# Rattus norvegicus Ppp2r5c Serine/threonine-protein phosphatase 2A 56 kDa regulatory subunit

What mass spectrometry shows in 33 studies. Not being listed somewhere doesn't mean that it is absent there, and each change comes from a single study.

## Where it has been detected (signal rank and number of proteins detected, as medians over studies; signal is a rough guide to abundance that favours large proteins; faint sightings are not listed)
  INS-1E cells; no. 1700 of 6300 (2 studies, 1600 to 1800)
  lung; no. 2200 of 7600 (2 studies, 2000 to 2500)
  hippocampus; no. 1800 of 4800 (7 studies, 1100 to 4300)
  frontal cortex; no. 2000 of 4800 (1 study)
  heart; no. 2200 of 5700 (2 studies, 2000 to 2300)
  heart left ventricle; no. 1700 of 3100 (2 studies, 1700 to 1800)
  spinal cord; no. 2600 of 6700 (2 studies, 2000 to 3100)
  cortical neurons; no. 2200 of 4700 (1 study)
  thymus; no. 2000 of 3800 (1 study)
  testis; no. 2500 of 5600 (1 study)
  right atrium; no. 2600 of 5700 (1 study)
  neurointermediate lobe of pituitary; no. 3000 of 7400 (2 studies)
  left ventricle; no. 2700 of 5400 (1 study)
  left atrium; no. 2800 of 5600 (1 study)
  submandibular gland; no. 2600 of 4700 (1 study)
  right ventricle; no. 2900 of 5300 (1 study)
  bone marrow mesenchymal stromal cells; no. 3400 of 7300 (1 study)
  brain; no. 2500 of 3900 (3 studies, 1200 to 2600)
  medial amygdala; no. 2800 of 4500 (1 study)
  primitive heart tube; no. 3600 of 7100 (1 study)
  cerebellum molecular layer; no. 3300 of 5100 (1 study)
  NR8383 cells; no. 3600 of 6000 (1 study)
  cerebellar white matter; no. 3400 of 4900 (1 study)
  heart primordium; no. 4300 of 7200 (1 study)

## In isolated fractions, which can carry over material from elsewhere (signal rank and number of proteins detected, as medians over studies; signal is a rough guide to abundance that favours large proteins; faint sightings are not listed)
  INS-1E cells, cytoplasm; no. 1200 of 6800 (1 study)
  INS-1E cells, nucleus; no. 1600 of 9300 (1 study)

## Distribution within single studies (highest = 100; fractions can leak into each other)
  fractions of INS-1E cells: cytoplasm 100, nucleus 70, whole 49, membranes 17

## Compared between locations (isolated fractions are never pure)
  Rattus norvegicus INS-1E cells; cytoplasm vs total lysate: 1.5-fold higher (n=3)
  Rattus norvegicus INS-1E cells; membrane fraction vs total lysate: 3.7-fold lower (n=3)
  Rattus norvegicus; lung vs kidney: 1.7-fold higher (n=4)
  Rattus norvegicus; testis vs kidney: 2-fold higher (n=4)

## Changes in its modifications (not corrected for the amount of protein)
  S497 phosphorylation (D4A1A5): differentiated rat L6 myotubes; DNP vs untreated: 3.6-fold lower (n=4)